**UBE2Z – Ubiquitin-conjugating enzyme E2 Z, Sus scrofa**

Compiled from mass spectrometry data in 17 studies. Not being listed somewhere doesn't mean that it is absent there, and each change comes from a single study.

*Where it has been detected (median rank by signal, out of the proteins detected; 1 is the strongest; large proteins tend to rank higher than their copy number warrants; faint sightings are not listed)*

* stomach pylorus — no. 1300 of 3000 (1 study)
* liver — no. 1700 of 5600 (1 study)
* lung — no. 1400 of 2800 (2 studies, 630 to 2200)
* breast — no. 1300 of 2200 (1 study)
* peripheral blood mononuclear cells — no. 1500 of 2800 (1 study)
* skeletal muscle — no. 1500 of 3000 (1 study)
* pancreatic ductal organoids — no. 2500 of 8300 (1 study)
* jejunum — no. 1600 of 3500 (1 study)
* granulosa cells — no. 1900 of 4300 (1 study)
* caudate nucleus — no. 2200 of 5100 (1 study)
* lung — no. 2600 of 6100 (1 study)
* cerebral cortex — no. 2400 of 4600 (1 study)
* proximal colon — no. 2200 of 3500 (1 study)
* pancreas — no. 3000 of 6500 (2 studies, 2700 to 3400)
* longissimus dorsi muscle — no. 2900 of 5100 (1 study)
* left atrium — no. 3100 of 5200 (1 study)
* right ventricle — no. 3000 of 5000 (1 study)
* pituitary gland — no. 3400 of 6400 (1 study)
* right atrium — no. 3100 of 5200 (1 study)
* anterior pituitary cells — no. 3600 of 6400 (1 study)

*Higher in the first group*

* 6 months vs 0 months old, large-body Lijiang pigs — longissimus dorsi muscle of large-body Lijiang pigs — 1.8× (n=3)